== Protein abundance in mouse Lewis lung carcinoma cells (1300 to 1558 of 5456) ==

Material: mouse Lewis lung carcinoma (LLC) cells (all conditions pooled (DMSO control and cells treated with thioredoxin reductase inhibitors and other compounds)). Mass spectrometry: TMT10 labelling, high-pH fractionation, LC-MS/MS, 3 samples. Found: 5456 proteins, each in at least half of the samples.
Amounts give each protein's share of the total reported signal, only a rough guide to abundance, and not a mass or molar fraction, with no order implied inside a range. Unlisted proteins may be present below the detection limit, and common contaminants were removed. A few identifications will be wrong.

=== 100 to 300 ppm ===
Aatf [Q9JKX4]; Abcc4 [E9Q236]; Abt1 [Q9QYL7]; Acad8 [Q9D7B6]; Acot2 [Q9QYR9]; Acsl3 [Q9CZW4]; Adpgk [Q8VDL4]; Adrm1 [Q9JKV1]; Adss1 [P28650]; Agps [Q8C0I1]; Ahcyl1 [Q80SW1]; Aimp2 [Q8R010]; Akap8 [Q9DBR0]; Aldh3a2 [P47740]; Alyref [O08583]; Anapc1 [P53995]; Ankrd17 [Q99NH0]; Ap1m1 [P35585].
Arfgap2 [Q99K28]; Arhgap1 [Q5FWK3]; Arhgef40 [Q3UPH7]; Arl3 [Q9WUL7]; Arl8a [Q8VEH3]; Arpc3 [Q9JM76]; Asap1 [Q9QWY8]; Atad1 [Q9D5T0]; Atp6v1b2 [P62814]; Atrx [Q61687]; Atxn2 [O70305]; Bag2 [Q91YN9]; Bag3 [Q9JLV1]; Bag6 [Q9Z1R2]; Banf1 [O54962]; Baz1a [O88379]; Blvra [Q9CY64]; Bsg [P18572].
Bysl [O54825]; Capza2 [P47754]; Carm1 [Q9WVG6]; Cd44 [P15379]; Cdk1 [P11440]; Cenpv [Q9CXS4]; Cfdp1 [O88271]; Chd1 [P40201]; Clasp2 [Q8BRT1]; Clybl [Q8R4N0]; Col18a1 [P39061]; Colgalt1 [Q8K297]; Cope [O89079]; Copg2 [Q9QXK3]; Cox6b1 [P56391]; Cox6c [Q9CPQ1]; Cpne3 [Q8BT60]; Crnkl1 [P63154].
Csrp1 [P97315]; Ctnnbl1 [Q9CWL8]; Ctsl [P06797]; Cul5 [Q9D5V5]; Cyc1 [Q9D0M3]; Cyp20a1 [Q8BKE6]; Dab2 [P98078]; Dcaf13 [Q6PAC3]; Dcps [Q9DAR7]; Ddah1 [Q9CWS0]; Ddx24 [Q9ESV0]; Ddx31 [Q6NZQ2]; Dhrs1 [Q99L04]; Dhrs7 [Q9CXR1]; Dimt1 [Q9D0D4]; Dnajc9 [Q91WN1]; Dnpep [Q9Z2W0]; Dpp9 [Q8BVG4].
Eci1 [P42125]; Eef1e1 [Q9D1M4]; Eif3m [Q99JX4]; Eif4e [P63073]; Eif4h [Q9WUK2]; Ephx1 [Q9D379]; Fabp5 [Q05816]; Far1 [Q922J9]; Fdxr [Q61578]; Fech [P22315]; Fhl2 [O70433]; Fip1l1 [Q9D824]; Fmnl2 [A2APV2]; Fmr1 [P35922]; Fndc3a [Q8BX90]; Fth1 [P09528]; Galk1 [Q9R0N0]; Gbe1 [Q9D6Y9].
Gclc [P97494]; Gclm [O09172]; Glo1 [Q9CPU0]; Gnb2 [P62880]; Gnl1 [P36916]; Gns [Q8BFR4]; Gpx1 [P11352]; Gss [P51855]; Gsta4 [P24472]; Gtpbp1 [O08582]; Gusb [P12265]; H1-2 [P15864]; Hdac1 [O09106]; Hgs [Q99LI8]; Hibadh [Q99L13]; Hprt1 [P00493]; Hsd17b10 [O08756]; Ikbip [Q9DBZ1].
Ilf2 [Q9CXY6]; Inpp5d [Q9ES52]; Itga5 [P11688]; Itsn2 [Q9Z0R6]; Kdm1a [Q6ZQ88]; Khdrbs1 [Q60749]; Kif11 [Q6P9P6]; Kntc1 [Q8C3Y4]; Kpna2 [P52293]; Krr1 [Q8BGA5]; Larp4b [Q6A0A2]; Macf1 [F7ACR9]; Mad2l1 [Q9Z1B5]; Mmp14 [P53690]; Mprip [Q5SWZ5]; Mri1 [Q9CQT1]; Mrpl15 [Q9CPR5]; Mrpl37 [Q921S7].
Mrpl47 [Q8K2Y7]; Mrps23 [Q8VE22]; Mrps27 [Q8BK72]; Mrps7 [Q80X85]; Mtco2 [P00405]; Mydgf [Q9CPT4]; Naa10 [Q9QY36]; Naa50 [Q6PGB6]; Napa [Q9DB05]; Nceh1 [Q8BLF1]; Nelfb [Q8C4Y3]; Nit2 [Q9JHW2]; Nmd3 [Q99L48]; Noc2l [Q9WV70]; Nol10 [Q5RJG1]; Nol6 [Q8R5K4]; Nudt21 [Q9CQF3]; Nup188 [Q6ZQH8].
Ogt [Q8CGY8]; Oxsr1 [Q6P9R2]; Pakap [F7AA26]; Papola [Q61183]; Parp3 [Q3ULW8]; Pdlim2 [Q8R1G6]; Pdlim7 [Q3TJD7]; Pdxdc1 [Q99K01]; Pebp1 [P70296]; Pepd [Q11136]; Pfdn2 [O70591]; Pgls [Q9CQ60]; Phf3 [B2RQG2]; Pitpnb [P53811]; Plin2 [P43883]; Plod1 [Q9R0E2]; Plod3 [Q9R0E1]; Pnp [P23492].
Ppm1a [P49443]; Ppp1r18 [Q8BQ30]; Ppp3ca [P63328]; Prdx4 [O08807]; Prkar2a [P12367]; Prkcd [P28867]; Psme3 [P61290]; Psme4 [Q5SSW2]; Ptges2 [Q8BWM0]; Ptk2 [P34152]; Ptpa [P58389]; Pura [P42669]; Qdpr [Q8BVI4]; Rab34 [Q64008]; Rab5c [P35278]; Rabep1 [O35551]; Rae1 [Q8C570]; Rap1b [Q99JI6].
Rbm10 [Q99KG3]; Rbm22 [Q8BHS3]; Rbm26 [Q6NZN0]; Rexo2 [Q9D8S4]; Rfc1 [P35601]; Rfc2 [Q9WUK4]; Rin1 [Q921Q7]; Rpl19 [P84099]; Rpl27a [P14115]; Rpl35 [Q6ZWV7]; Rprd1b [Q9CSU0]; Rps17 [P63276]; Rps27l [Q6ZWY3]; Rrp9 [Q91WM3]; Scaf11 [E9PZM7]; Sec24b [Q80ZX0]; Sec61a1 [P61620]; Septin8 [B7ZC46].
Setd3 [Q91WC0]; Sh3bgrl [Q9JJU8]; Sh3bp1 [P55194]; Skp1 [Q9WTX5]; Slc25a11 [Q9CR62]; Smarcc2 [Q6PDG5]; Smc5 [Q8CG46]; Smc6 [Q924W5]; Snrnp70 [Q62376]; Snrpb/Snrpn [P27048]; Sntb2 [Q61235]; Snu13 [Q9D0T1]; Sptlc2 [P97363]; Srp14 [P16254]; Srsf2 [Q62093]; Srsf9 [Q9D0B0]; Stoml2 [Q99JB2]; Ston1 [Q8CDJ8].
Stxbp1 [O08599]; Tbca [P48428]; Tbcb [Q9D1E6]; Thyn1 [Q91YJ3]; Tial1 [P70318]; Timm13 [P62075]; Tmed10 [Q9D1D4]; Tmed2 [Q9R0Q3]; Tmem214 [Q8BM55]; Tmem43 [Q9DBS1]; Tmod3 [Q9JHJ0]; Tnks1bp1 [P58871]; Tomm40 [Q9QYA2]; Tpd52l2 [Q9CYZ2]; Tra2b [P62996]; Trim25 [Q61510]; Tsg101 [Q61187]; Tsn [Q62348].
Tsnax [Q9QZE7]; Uba3 [Q8C878]; Ube2i [P63280]; Ube2k [P61087]; Ube2n [P61089]; Ubr5 [Q80TP3]; Uchl3/Uchl4 [Q9JKB1]; Ugp2 [Q91ZJ5]; Uqcrb [Q9D855]; Utp18 [Q5SSI6]; Vasp [P70460]; Vps13c [Q8BX70]; Vps36 [Q91XD6]; Wapl [Q65Z40]; Washc4 [Q3UMB9]; Wdr74 [Q8VCG3]; Wdr82 [Q8BFQ4]; Xdh [Q00519].
Xrcc6 [P23475]; Ykt6 [Q9CQW1]; Yme1l1 [O88967]; Ythdf3 [Q8BYK6]; Zc3h14 [Q8BJ05]; Zc3h18 [Q0P678]; Znf622 [Q91VY9].